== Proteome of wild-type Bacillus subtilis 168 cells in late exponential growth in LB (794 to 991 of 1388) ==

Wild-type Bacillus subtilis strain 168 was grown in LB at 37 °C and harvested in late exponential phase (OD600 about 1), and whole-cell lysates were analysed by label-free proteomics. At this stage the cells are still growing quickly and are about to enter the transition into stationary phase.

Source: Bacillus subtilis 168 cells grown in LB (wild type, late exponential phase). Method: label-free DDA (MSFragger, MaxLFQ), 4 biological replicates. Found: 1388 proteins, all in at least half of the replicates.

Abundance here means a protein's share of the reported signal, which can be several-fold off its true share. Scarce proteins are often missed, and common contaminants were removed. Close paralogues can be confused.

gene	accession	description	share (ppm)	found_in
yhgE	P32399	Uncharacterized protein YhgE	82	4/4
hemC	P16616	Porphobilinogen deaminase	82	4/4
yjqA	O34593	Uncharacterized protein YjqA	82	4/4
yvcJ	O06973	Nucleotide-binding protein YvcJ	82	4/4
ymfM	O31771	Uncharacterized membrane protein YmfM	82	4/4
gerE	P11470	Spore germination protein GerE	82	4/4
ymfF	O31764	Probable inactive metalloprotease YmfF	82	4/4
rsbRB	O34860	RsbT co-antagonist protein RsbRB	82	4/4
cah	P94388	Cephalosporin-C deacetylase	81	4/4
sigB	P06574	RNA polymerase sigma-B factor	81	4/4
argF	P18186	Ornithine carbamoyltransferase	81	4/4
yvbI	O32246	Uncharacterized protein YvbI	81	4/4
tsaB	O05516	tRNA threonylcarbamoyladenosine biosynthesis protein TsaB	81	4/4
ypuA	P31847	Uncharacterized protein YpuA	81	4/4
cgoX	P32397	Coproporphyrinogen III oxidase	81	4/4
defA	P94462	Peptide deformylase 1	80	4/4
ydjE	O34768	Uncharacterized sugar kinase YdjE	80	4/4
ezrA	O34894	Septation ring formation regulator EzrA	80	4/4
ydeS	P96676	Uncharacterized HTH-type transcriptional regulator YdeS	80	4/4
yydD	Q45598	Uncharacterized protein YydD	80	4/4
rsmB	P94464	Probable ribosomal RNA small subunit methyltransferase B	80	4/4
mgsA	P42980	Methylglyoxal synthase	80	4/4
thiI	O34595	Probable tRNA sulfurtransferase	80	4/4
mntA	O34385	Manganese-binding lipoprotein MntA	80	3/4
gntK	P12011	Gluconokinase	80	4/4
iolG	P26935	Inositol 2-dehydrogenase/D-chiro-inositol 3-dehydrogenase	80	4/4
nfeD1	P54465	Membrane protein NfeD1b	80	4/4
uppS	O31751	Isoprenyl transferase	80	4/4
yerA	O34909	Putative adenine deaminase YerA	79	4/4
gabD	P94428	Succinate-semialdehyde dehydrogenase [NADP(+)]	79	4/4
galK	P39574	Galactokinase	79	4/4
ltaS1	Q797B3	Lipoteichoic acid synthase 1	79	4/4
ywhA	P70993	Uncharacterized HTH-type transcriptional regulator YwhA	78	4/4
purC	P12046	Phosphoribosylaminoimidazole-succinocarboxamide synthase	78	4/4
acsA	P39062	Acetyl-coenzyme A synthetase	78	4/4
ligA	O31498	DNA ligase	78	4/4
yjdA	O31642	Uncharacterized oxidoreductase YjdA	77	4/4
yqiS	P54530	Probable phosphate butyryltransferase	77	4/4
aroB	P31102	3-dehydroquinate synthase	77	4/4
ydeI	P96666	Uncharacterized protein YdeI	77	4/4
rbsC	P36948	Ribose import permease protein RbsC	77	4/4
iolI	P42419	Inosose isomerase	77	4/4
nagA	O34450	N-acetylglucosamine-6-phosphate deacetylase	76	4/4
coaX	P37564	Type III pantothenate kinase	76	3/4
ribBA	P17620	Riboflavin biosynthesis protein RibBA	76	4/4
yrhE	Q795Y4	Putative formate dehydrogenase YrhE	76	4/4
glcK	P54495	Glucokinase	76	4/4
pbpD	P40750	Penicillin-binding protein 4	75	4/4
yqaE	P45902	Uncharacterized HTH-type transcriptional regulator YqaE	75	4/4
sirB	O34632	Sirohydrochlorin ferrochelatase	75	4/4
ytzG	O32068	Uncharacterized RNA pseudouridine synthase YtzG	75	4/4
fruA	P71012	PTS system fructose-specific EIIABC component	75	4/4
yueD	O32099	Benzil reductase ((S)-benzoin forming)	75	4/4
ydiR	O35025	Type II restriction enzyme BsuMI component YdiR	75	4/4
yfmM	O34512	Uncharacterized ABC transporter ATP-binding protein YfmM	74	4/4
hpr	P11065	DNA-binding transcriptional repressor ScoC	74	4/4
yqhS	P54517	3-dehydroquinate dehydratase	74	4/4
iscS1	O34599	Putative cysteine desulfurase IscS 1	74	3/4
ccpN	O34994	Transcriptional repressor CcpN	74	3/4
sftA	C0SP86	DNA translocase SftA	73	4/4
yjlC	O34633	Uncharacterized protein YjlC	73	4/4
dhbA	P39071	2,3-dihydro-2,3-dihydroxybenzoate dehydrogenase	73	4/4
fruK	O31714	1-phosphofructokinase	73	4/4
iolR	P46337	HTH-type transcriptional regulator IolR	73	4/4
etfA	P94551	Electron transfer flavoprotein subunit alpha	72	4/4
ptsA	P50829	Phosphotransferase enzyme IIA component PtsA	72	2/4
sunS	O31986	SPbeta prophage-derived glycosyltransferase SunS	72	4/4
rsbW	P17904	Serine-protein kinase RsbW	72	4/4
trmR	O32036	tRNA 5-hydroxyuridine methyltransferase	72	4/4
phoP	P13792	Alkaline phosphatase synthesis transcriptional regulatory protein PhoP	72	4/4
lysC	P08495	Aspartokinase 2	72	4/4
dat	O07597	D-alanine aminotransferase	72	4/4
rasP	O31754	Regulator of sigma-W protease RasP	71	4/4
fliM	P23453	Flagellar motor switch protein FliM	71	4/4
ilvD	P51785	Dihydroxy-acid dehydratase	71	4/4
ydcI	O31489	Uncharacterized protein YdcI	71	4/4
ylbA	O34743	Uncharacterized protein YlbA	71	4/4
yppE	P50833	Uncharacterized protein YppE	70	4/4
fliL	P23452	Flagellar protein FliL	70	4/4
purL	P12042	Phosphoribosylformylglycinamidine synthase subunit PurL	70	4/4
mreC	Q01466	Cell shape-determining protein MreC	70	4/4
yhcX	P54608	Probable hydrolase YhcX	70	4/4
darB	O31698	Cyclic di-AMP receptor B	70	4/4
ycsN	P42972	Uncharacterized oxidoreductase YcsN	70	3/4
ywnB	P71037	Uncharacterized protein YwnB	70	4/4
kapB	Q08429	Kinase-associated lipoprotein B	69	4/4
metI	O31631	Cystathionine gamma-synthase/O-acetylhomoserine (thiol)-lyase	69	4/4
yitV	P70948	Putative esterase YitV	69	4/4
opuAC	P46922	Glycine betaine-binding protein OpuAC	69	4/4
hepT	P31114	Heptaprenyl diphosphate synthase component 2	69	4/4
glnR	P37582	HTH-type transcriptional regulator GlnR	69	4/4
rsmA	P37468	Ribosomal RNA small subunit methyltransferase A	69	4/4
rsbRA	P42409	RsbT co-antagonist protein RsbRA	69	4/4
ytxG	P40779	UPF0478 protein YtxG	68	4/4
ribC	P54575	Bifunctional riboflavin kinase/FMN adenylyltransferase	68	4/4
malR	O05251	Transcriptional regulatory protein MalR	68	4/4
yhcW	P54607	Putative phosphatase YhcW	68	4/4
mgtE	O34442	Magnesium transporter MgtE	68	2/4
yfjR	O34969	Uncharacterized oxidoreductase YfjR	68	4/4
ydbJ	P96605	Uncharacterized ABC transporter ATP-binding protein YdbJ	68	4/4
fliD	P39738	Flagellar hook-associated protein 2	67	4/4
motA	P28611	Motility protein A	67	3/4
ykrK	O31656	Uncharacterized protein YkrK	67	4/4
yvaV	C0SPB8	Putative HTH-type transcriptional regulator YvaV	67	4/4
ydiO	O34939	Type II methyltransferase M1.BsuMI	67	4/4
tmk	P37537	Thymidylate kinase	67	4/4
pabB	P28820	Aminodeoxychorismate synthase component 1	67	4/4
gamA	O31458	Glucosamine-6-phosphate deaminase 2	66	4/4
yhdR	O07587	Putative aspartate aminotransferase YhdR	66	4/4
mcpC	P54576	Methyl-accepting chemotaxis protein McpC	66	4/4
ytkD	O35013	Putative 8-oxo-dGTP diphosphatase YtkD	66	4/4
tagG	P42953	Teichoic acid translocation permease protein TagG	66	4/4
pheA	P21203	Prephenate dehydratase	66	4/4
yqgN	P54491	Uncharacterized protein YqgN	66	4/4
rlmCD	O31503	23S rRNA (uracil-C(5))-methyltransferase RlmCD	65	4/4
yhdP	O07585	UPF0053 protein YhdP	65	4/4
yonS	O31942	SPbeta prophage-derived uncharacterized lipoprotein YonS	65	4/4
ypsC	P50840	Putative RNA methyltransferase YpsC	65	4/4
tcyC	P39456	L-cystine import ATP-binding protein TcyC	65	4/4
argD	P36839	Acetylornithine aminotransferase	65	4/4
polA	O34996	DNA polymerase I	65	4/4
speH	O34426	S-adenosylmethionine decarboxylase proenzyme	65	3/4
purD	P12039	Phosphoribosylamine--glycine ligase	65	4/4
ytsP	O34553	Protein YtsP	65	4/4
menD	P23970	2-succinyl-5-enolpyruvyl-6-hydroxy-3-cyclohexene-1-carboxylate synthase	65	4/4
uvrA	O34863	UvrABC system protein A	65	4/4
lutP	P71067	L-lactate permease	64	3/4
bshB1	P42981	N-acetyl-alpha-D-glucosaminyl L-malate deacetylase 1	64	4/4
zur	P54479	Zinc-specific metallo-regulatory protein	64	4/4
tsaD	O05518	tRNA N6-adenosine threonylcarbamoyltransferase	63	4/4
bsaA	P52035	Glutathione peroxidase homolog BsaA	63	4/4
cysI	O32213	Sulfite reductase [NADPH] hemoprotein beta-component	63	4/4
queE	O31677	7-carboxy-7-deazaguanine synthase	63	4/4
aroD	P35146	3-dehydroquinate dehydratase	63	4/4
rnpA	P25814	Ribonuclease P protein component	63	3/4
ilvA	P37946	L-threonine dehydratase biosynthetic IlvA	62	4/4
yhxA	P33189	Uncharacterized aminotransferase YhxA	62	4/4
cysE	Q06750	Serine acetyltransferase	62	3/4
ispA	P54383	Farnesyl diphosphate synthase	62	4/4
secDF	O32047	Protein translocase subunit SecDF	62	4/4
comEB	P32393	ComE operon protein 2	62	4/4
sigD	P10726	RNA polymerase sigma-D factor	62	4/4
rapB	P70962	Response regulator aspartate phosphatase B	62	4/4
yjbC	O31601	Putative acetyltransferase YjbC	61	4/4
ytcJ	O34355	Putative amidohydrolase YtcJ	61	4/4
yhdL	O07581	Probable anti-sigma-M factor YhdL	60	4/4
ypoC	P39789	Uncharacterized protein YpoC	60	4/4
hxlA	P42405	3-hexulose-6-phosphate synthase	60	3/4
ypiB	P54390	UPF0302 protein YpiB	60	4/4
artP	P54535	Arginine-binding extracellular protein ArtP	60	4/4
rnmV	P37547	Ribonuclease M5	60	4/4
yjcN	O31636	Uncharacterized protein YjcN	60	4/4
ywbC	P39586	Uncharacterized protein YwbC	59	4/4
ohrB	P80242	Organic hydroperoxide resistance protein OhrB	59	4/4
pbuG	O34987	Guanine/hypoxanthine permease PbuG	59	4/4
yabA	P37542	Replication initiation control protein YabA	59	4/4
ypuI	P35156	Uncharacterized protein YpuI	58	4/4
dnaX	P09122	DNA polymerase III subunit tau	58	4/4
nagP	O34521	PTS system N-acetylglucosamine-specific EIICB component	58	4/4
cysH	P94498	Adenosine 5'-phosphosulfate reductase 1	58	4/4
rsbRC	O31856	RsbT co-antagonist protein RsbRC	58	4/4
cheR	P31105	Chemotaxis protein methyltransferase	58	4/4
ycbG	P42239	Uncharacterized HTH-type transcriptional regulator YcbG	58	4/4
recX	O31575	Regulatory protein RecX	57	4/4
mcsB	P37570	Protein-arginine kinase	57	4/4
ydeM	P96670	Uncharacterized protein YdeM	57	3/4
yacL	Q06754	Uncharacterized PIN and TRAM-domain containing protein YacL	57	4/4
topB	P96583	DNA topoisomerase 3	57	4/4
mccB	O05394	Cystathionine gamma-lyase	57	4/4
yjbK	O31609	Putative triphosphatase YjbK	57	4/4
rsbQ	O07015	Sigma factor SigB regulation protein RsbQ	56	3/4
ctpA	O34666	Carboxy-terminal processing protease CtpA	56	4/4
yjcS	O31641	Uncharacterized protein YjcS	56	3/4
ydaP	P96591	Putative thiamine pyrophosphate-containing protein YdaP	56	4/4
ilvB	P37251	Acetolactate synthase large subunit	56	4/4
yknY	O31711	Uncharacterized ABC transporter ATP-binding protein YknY	56	3/4
rqcH	O34693	Rqc2 homolog RqcH	56	4/4
yfjO	O31545	Uncharacterized RNA methyltransferase YfjO	56	4/4
yrbE	O05389	Uncharacterized oxidoreductase YrbE	55	4/4
ywiB	O07624	Uncharacterized beta-barrel protein YwiB	55	4/4
yfmR	O06476	Uncharacterized ABC transporter ATP-binding protein YfmR	55	4/4
minC	Q01463	Septum site-determining protein MinC	55	4/4
yhdF	O07575	Uncharacterized oxidoreductase YhdF	55	3/4
yopR	O34558	SPbeta prophage-derived uncharacterized protein YopR	55	4/4
bshC	P55342	Putative cysteine ligase BshC	54	4/4
fliS	P39739	Flagellar secretion chaperone FliS	54	4/4
sigW	Q45585	ECF RNA polymerase sigma factor SigW	54	4/4
bmrA	O06967	Multidrug resistance ABC transporter ATP-binding/permease protein BmrA	54	4/4
pksS	O31785	Polyketide biosynthesis cytochrome P450 PksS	54	4/4
purM	P12043	Phosphoribosylformylglycinamidine cyclo-ligase	54	4/4
yxaF	P42105	Uncharacterized HTH-type transcriptional regulator YxaF	54	4/4
polX	P94544	DNA polymerase/3'-5' exonuclease PolX	54	4/4
mgfK	O06974	Gluconeogenesis factor	53	4/4
bshA	P42982	N-acetyl-alpha-D-glucosaminyl L-malate synthase	53	4/4
lytC	Q02114	N-acetylmuramoyl-L-alanine amidase LytC	53	4/4
yjcF	O31628	Uncharacterized N-acetyltransferase YjcF	53	3/4
yojF	O31858	Uncharacterized protein YojF	53	3/4
gltB	O34399	Glutamate synthase [NADPH] small chain	53	4/4